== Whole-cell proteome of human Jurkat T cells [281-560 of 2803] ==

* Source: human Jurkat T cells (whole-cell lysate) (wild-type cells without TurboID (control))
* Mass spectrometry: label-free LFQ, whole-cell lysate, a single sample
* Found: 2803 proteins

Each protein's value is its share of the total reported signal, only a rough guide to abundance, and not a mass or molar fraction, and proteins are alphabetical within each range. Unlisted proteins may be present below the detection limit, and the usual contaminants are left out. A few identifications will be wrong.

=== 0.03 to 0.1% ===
ATP-binding cassette sub-family E member 1 (ABCE1); Costars family protein ABRACL (ABRACL); Acetyl-CoA acetyltransferase, cytosolic (ACAT2); Apoptotic chromatin condensation inducer in the nucleus (ACIN1); Alpha-actinin-1 (ACTN1); Alpha-centractin (ACTR1A); Actin-related protein 2 (ACTR2); Double-stranded RNA-specific adenosine deaminase (ADAR); Alcohol dehydrogenase class-3 (ADH5); AH receptor-interacting protein (AIP); Aldo-keto reductase family 1 member B1 (AKR1B1); Acidic leucine-rich nuclear phosphoprotein 32 family member B (ANP32B); Acidic leucine-rich nuclear phosphoprotein 32 family member E (ANP32E); AP-2 complex subunit beta (AP2B1); Adenine phosphoribosyltransferase (APRT); Rho guanine nucleotide exchange factor 1 (ARHGEF1); Rho guanine nucleotide exchange factor 2 (ARHGEF2); AT-rich interactive domain-containing protein 1A (ARID1A); Actin-related protein 2/3 complex subunit 1B (ARPC1B); Actin-related protein 2/3 complex subunit 2 (ARPC2); Ataxin-10 (ATXN10); Ataxin-2-like protein (ATXN2L); BolA-like protein 2 (BOLA2); Transcription factor BTF3 (BTF3); Mitotic checkpoint protein BUB3 (BUB3); Complement component 1 Q subcomponent-binding protein, mitochondrial (C1QBP); Macrophage-capping protein (CAPG); Calpain-1 catalytic subunit (CAPN1).
Caprin-1 (CAPRIN1); Calcium-regulated heat-stable protein 1 (CARHSP1); Chromobox protein homolog 3 (CBX3); Chromobox protein homolog 5 (CBX5); Cell cycle and apoptosis regulator protein 2 (CCAR2); Cell division cycle 5-like protein (CDC5L); Cyclin-dependent kinase 1 (CDK1); Cyclin-dependent kinase 6 (CDK6); Cytoskeleton-associated protein 5 (CKAP5); Cytosolic non-specific dipeptidase (CNDP2); Coatomer subunit alpha (COPA); Coatomer subunit beta (COPB1); Coatomer subunit beta' (COPB2); Coactosin-like protein (COTL1); Casein kinase II subunit alpha (CSNK2A1/CSNK2A3); CYFIP-related Rac1 interactor B (CYRIB); Aspartate--tRNA ligase, cytoplasmic (DARS1); DAZ-associated protein 1 (DAZAP1); Acyl-CoA-binding protein (DBI); Dynactin subunit 1 (DCTN1); Dynactin subunit 2 (DCTN2); ATP-dependent RNA helicase DDX39A (DDX39A); ATP-dependent RNA helicase DDX3X (DDX3X/DDX3Y); Probable ATP-dependent RNA helicase DDX46 (DDX46); Probable ATP-dependent RNA helicase DDX6 (DDX6); Protein DEK (DEK); DnaJ homolog subfamily A member 1 (DNAJA1); DNA (cytosine-5)-methyltransferase 1 (DNMT1).
Dedicator of cytokinesis protein 2 (DOCK2); Dipeptidyl peptidase 3 (DPP3); Enhancer of mRNA-decapping protein 4 (EDC4); Eukaryotic translation initiation factor 2 subunit 2 (EIF2S2); Eukaryotic translation initiation factor 3 subunit B (EIF3B); Eukaryotic translation initiation factor 3 subunit C (EIF3C/EIF3CL); Eukaryotic translation initiation factor 3 subunit D (EIF3D); Eukaryotic translation initiation factor 3 subunit E (EIF3E); Eukaryotic translation initiation factor 3 subunit G (EIF3G); Eukaryotic translation initiation factor 3 subunit I (EIF3I); Eukaryotic translation initiation factor 3 subunit L (EIF3L); Eukaryotic translation initiation factor 3 subunit M (EIF3M); Eukaryotic translation initiation factor 4 gamma 1 (EIF4G1); Eukaryotic translation initiation factor 4 gamma 2 (EIF4G2); Eukaryotic translation initiation factor 5B (EIF5B); Eukaryotic translation initiation factor 6 (EIF6); Engulfment and cell motility protein 1 (ELMO1); Gamma-enolase (ENO2); Enhancer of rudimentary homolog (ERH); Eukaryotic peptide chain release factor subunit 1 (ETF1); RNA-binding protein EWS (EWSR1); Ezrin (EZR); Protein FAM98B (FAM98B); Phenylalanine--tRNA ligase beta subunit (FARSB); Farnesyl pyrophosphate synthase (FDPS); Peptidyl-prolyl cis-trans isomerase FKBP3 (FKBP3); Glucose-6-phosphate 1-dehydrogenase (G6PD); Neutral alpha-glucosidase AB (GANAB).
Glycine--tRNA ligase (GARS1); Glutamine--fructose-6-phosphate aminotransferase [isomerizing] 1 (GFPT1); GMP synthase [glutamine-hydrolyzing] (GMPS); Guanine nucleotide-binding protein G(I)/G(S)/G(T) subunit beta-1 (GNB1); Eukaryotic peptide chain release factor GTP-binding subunit ERF3A (GSPT1); Glutathione reductase, mitochondrial (GSR); Hydroxyacyl-coenzyme A dehydrogenase, mitochondrial (HADH); Histone acetyltransferase type B catalytic subunit (HAT1); Host cell factor 1 (HCFC1); Histone deacetylase 1 (HDAC1); Heterogeneous nuclear ribonucleoprotein A0 (HNRNPA0); Heterogeneous nuclear ribonucleoprotein D-like (HNRNPDL); Heterogeneous nuclear ribonucleoprotein H3 (HNRNPH3); Heterogeneous nuclear ribonucleoprotein U-like protein 1 (HNRNPUL1); Heterogeneous nuclear ribonucleoprotein U-like protein 2 (HNRNPUL2); Hypoxanthine-guanine phosphoribosyltransferase (HPRT1); Heat shock protein family A (Hsp70) member 1A (HSPA1A); Stress-70 protein, mitochondrial (HSPA9); 10 kDa heat shock protein, mitochondrial (HSPE1); E3 ubiquitin-protein ligase HUWE1 (HUWE1); Isocitrate dehydrogenase [NADP], mitochondrial (IDH2); Interleukin enhancer-binding factor 2 (ILF2); J9JID7; Jupiter microtubule associated homolog 1 (JPT1); Importin subunit alpha-1 (KPNA2); La-related protein 1 (LARP1); Leucine--tRNA ligase, cytoplasmic (LARS1); LIM and SH3 domain protein 1 (LASP1).
Leukotriene A-4 hydrolase (LTA4H); Putative RNA-binding protein Luc7-like 2 (LUC7L2/FMC1); Core histone macro-H2A.1 (MACROH2A1); Protein mago nashi homolog 2 (MAGOHB); Microtubule-associated protein 1A (MAP1A); Microtubule-associated protein 4 (MAP4); Microtubule-associated protein RP/EB family member 1 (MAPRE1); Methionine--tRNA ligase, cytoplasmic (MARS1); S-adenosylmethionine synthase isoform type-2 (MAT2A); Proliferation marker protein Ki-67 (MKI67); MOB-like protein phocein (MOB4); Myotrophin (MTPN); Myosin regulatory light chain 12A (MYL12A/MYL12B/MYL9); Unconventional myosin-Ig (MYO1G); Marginal zone B- and B1-cell-specific protein (MZB1); N-alpha-acetyltransferase 15, NatA auxiliary subunit (NAA15); Nascent polypeptide-associated complex subunit alpha (NACA); Nucleosome assembly protein 1-like 4 (NAP1L4); Alpha-soluble NSF attachment protein (NAPA); Asparagine--tRNA ligase, cytoplasmic (NARS1); Condensin complex subunit 1 (NCAPD2); Nuclear cap-binding protein subunit 1 (NCBP1); Na(+)/H(+) exchange regulatory cofactor NHE-RF1 (NHERF1); Nucleoside diphosphate kinase A (NME1); Nucleolar protein 56 (NOP56); Nucleolar protein 58 (NOP58); RNA cytosine C(5)-methyltransferase NSUN2 (NSUN2); ADP-sugar pyrophosphatase (NUDT5).
Nuclear pore complex protein Nup93 (NUP93); Protein disulfide-isomerase (P4HB); Platelet-activating factor acetylhydrolase IB subunit alpha1 (PAFAH1B3); Programmed cell death 6-interacting protein (PDCD6IP); Protein disulfide-isomerase A4 (PDIA4); PDZ and LIM domain protein 1 (PDLIM1); Sister chromatid cohesion protein PDS5 homolog A (PDS5A); Phosphoribosylformylglycinamidine synthase (PFAS); Phosphopentomutase (PGM2); Protein phosphatase 1G (PPM1G); Peroxiredoxin-5, mitochondrial (PRDX5); Peroxiredoxin-6 (PRDX6); Protein kinase C alpha type (PRKCA); Glucosidase 2 subunit beta (PRKCSH); Protein arginine N-methyltransferase 1 (PRMT1); Protein arginine N-methyltransferase 5 (PRMT5); Ribose-phosphate pyrophosphokinase 2 (PRPS2); Prosaposin (PSAP); Phosphoserine aminotransferase (PSAT1); Proteasome subunit alpha type-2 (PSMA2); Proteasome subunit alpha type-3 (PSMA3); Proteasome subunit alpha type-4 (PSMA4); Proteasome subunit beta type-1 (PSMB1); Proteasome subunit beta type-2 (PSMB2); Proteasome subunit beta type-7 (PSMB7); 26S proteasome regulatory subunit 4 (PSMC1); 26S proteasome regulatory subunit 7 (PSMC2); 26S proteasome regulatory subunit 8 (PSMC5).
26S proteasome non-ATPase regulatory subunit 1 (PSMD1); 26S proteasome non-ATPase regulatory subunit 11 (PSMD11); 26S proteasome non-ATPase regulatory subunit 12 (PSMD12); 26S proteasome non-ATPase regulatory subunit 13 (PSMD13); 26S proteasome non-ATPase regulatory subunit 2 (PSMD2); 26S proteasome non-ATPase regulatory subunit 3 (PSMD3); 26S proteasome non-ATPase regulatory subunit 6 (PSMD6); Poly(U)-binding-splicing factor PUF60 (PUF60); Glutamine--tRNA ligase (QARS1); Ras-related C3 botulinum toxin substrate 2 (RAC2); RNA-binding protein Raly (RALY); E3 SUMO-protein ligase RanBP2 (RANBP2); Ran GTPase-activating protein 1 (RANGAP1); Rap1 GTPase-GDP dissociation stimulator 1 (RAP1GDS1); Arginine--tRNA ligase, cytoplasmic (RARS1); Retinoblastoma-associated protein (RB1); Histone-binding protein RBBP7 (RBBP7); RNA-binding protein 14 (RBM14); RNA-binding protein 39 (RBM39); RNA-binding protein 8A (RBM8A); RNA-binding motif protein, X chromosome (RBMX); Regulator of chromosome condensation (RCC1); Ribonuclease inhibitor (RNH1); Replication protein A 70 kDa DNA-binding subunit (RPA1); Replication protein A 32 kDa subunit (RPA2); Large ribosomal subunit protein uL16 (RPL10); Large ribosomal subunit protein uL5 (RPL11); Large ribosomal subunit protein eL13 (RPL13).
Large ribosomal subunit protein eL15 (RPL15); Large ribosomal subunit protein uL22 (RPL17); Large ribosomal subunit protein eL18 (RPL18); Large ribosomal subunit protein eL19 (RPL19); Large ribosomal subunit protein eL21 (RPL21); Large ribosomal subunit protein uL14 (RPL23); Large ribosomal subunit protein eL27 (RPL27); Large ribosomal subunit protein eL32 (RPL32); Large ribosomal subunit protein uL2 (RPL8); Large ribosomal subunit protein uL6 (RPL9); Small ribosomal subunit protein eS10 (RPS10/RPS10P5); Small ribosomal subunit protein uS8 (RPS15A); Small ribosomal subunit protein eS17 (RPS17); Small ribosomal subunit protein uS10 (RPS20); Small ribosomal subunit protein eS21 (RPS21); Small ribosomal subunit protein eS27 (RPS27); Small ribosomal subunit protein eS28 (RPS28); Small ribosomal subunit protein uS7 (RPS5); Small ribosomal subunit protein eS6 (RPS6); Small ribosomal subunit protein eS7 (RPS7); Small ribosomal subunit protein uS4 (RPS9); Ribonucleoside-diphosphate reductase large subunit (RRM1); RNA transcription, translation and transport factor protein (RTRAF); RuvB-like 2 (RUVBL2); Scaffold attachment factor B1 (SAFB); SAP domain-containing ribonucleoprotein (SARNP); Septin-2 (SEPTIN2); Septin-7 (SEPTIN7).
Septin-9 (SEPTIN9); Splicing factor 1 (SF1); Splicing factor 3A subunit 3 (SF3A3); SWI/SNF-related matrix-associated actin-dependent regulator of chromatin subfamily A member 5 (SMARCA5); SWI/SNF complex subunit SMARCC1 (SMARCC1); Structural maintenance of chromosomes protein 2 (SMC2); Structural maintenance of chromosomes protein 4 (SMC4); U5 small nuclear ribonucleoprotein 40 kDa protein (SNRNP40); U1 small nuclear ribonucleoprotein 70 kDa (SNRNP70); U2 small nuclear ribonucleoprotein A' (SNRPA1); Small nuclear ribonucleoprotein-associated proteins B and B' (SNRPB/SNRPN); Small nuclear ribonucleoprotein Sm D1 (SNRPD1); Small nuclear ribonucleoprotein Sm D3 (SNRPD3); Small nuclear ribonucleoprotein F (SNRPF); NHP2-like protein 1 (SNU13); Spermidine synthase (SRM); Signal recognition particle 9 kDa protein (SRP9); Serrate RNA effector molecule homolog (SRRT); Serine/arginine-rich splicing factor 2 (SRSF2); Serine/arginine-rich splicing factor 6 (SRSF6); Lupus La protein (SSB); Serine-threonine kinase receptor-associated protein (STRAP); Activated RNA polymerase II transcriptional coactivator p15 (SUB1); Protein SGT1 homolog (SUGT1); Heterogeneous nuclear ribonucleoprotein Q (SYNCRIP); Transgelin-2 (TAGLN2); TAR DNA-binding protein 43 (TARDBP); Tubulin-specific chaperone A (TBCA).
Thyroid hormone receptor-associated protein 3 (THRAP3); Lamina-associated polypeptide 2, isoform alpha (TMPO); Transportin-1 (TNPO1); DNA topoisomerase 1 (TOP1); Tropomyosin alpha-4 chain (TPM4); Nucleoprotein TPR (TPR); Translationally-controlled tumor protein (TPT1); Translin (TSN); Tubulin--tyrosine ligase-like protein 12 (TTLL12); Tubulin gamma-1 chain (TUBG1/TUBG2); Thymidylate synthase (TYMS); SUMO-activating enzyme subunit 2 (UBA2); SUMO-conjugating enzyme UBC9 (UBE2I); Ubiquitin-conjugating enzyme E2 N (UBE2N); Ubiquilin-1 (UBQLN1); Regulator of nonsense transcripts 1 (UPF1); Ubiquitin carboxyl-terminal hydrolase 7 (USP7); Valine--tRNA ligase (VARS1); Vacuolar protein sorting-associated protein 35 (VPS35); Methylosome protein WDR77 (WDR77); Xaa-Pro aminopeptidase 1 (XPNPEP1); Exportin-1 (XPO1); Tyrosine--tRNA ligase, cytoplasmic (YARS1); 14-3-3 protein gamma (YWHAG).

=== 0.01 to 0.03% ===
Low molecular weight phosphotyrosine protein phosphatase (ACP1); Actin-like protein 6A (ACTL6A); Tripeptidyl-peptidase 2 (TPP2); Thioredoxin reductase 1, cytoplasmic (TXNRD1).